Title: bkdA2 2-oxoisovalerate dehydrogenase subunit beta, Pseudomonas aeruginosa

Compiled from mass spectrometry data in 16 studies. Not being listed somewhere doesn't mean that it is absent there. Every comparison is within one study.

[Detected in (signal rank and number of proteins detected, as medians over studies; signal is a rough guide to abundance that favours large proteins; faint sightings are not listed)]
- cultured cells — rank 640 of 2800 (12 studies, middle half 230 to 1000)
- pellicle biofilm — rank 850 of 1800 (1 study)
- cultured cells (Pseudomonas aeruginosa with Pseudomonas phage phiKZ) — rank 1700 of 3000 (2 studies, 1400 to 1900)
- cultured cells (Pseudomonas aeruginosa with Pseudomonas phage WCHPA-P1) — rank 2200 of 3400 (1 study)

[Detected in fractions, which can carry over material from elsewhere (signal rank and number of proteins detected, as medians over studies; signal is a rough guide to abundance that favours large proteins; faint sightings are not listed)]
- cultured cells, membranes — rank 400 of 3600 (1 study)

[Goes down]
- Pseudomonas aeruginosa UCBPP-PA14 cells in MOPS minimal medium | nutrient-replete growth vs 48 h nitrogen starvation | 21-fold (n=4)

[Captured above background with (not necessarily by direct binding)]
- probe-labelled, biotin-enriched proteins from Pseudomonas aeruginosa PAO1 cells | heme probe IW39 vs DMSO, cells grown in minimal medium | 6.6-fold (n=4)
- probe-labelled, biotin-enriched proteins from Pseudomonas aeruginosa PAO1 cells | heme probe IW02 vs DMSO | 2.6-fold (n=4)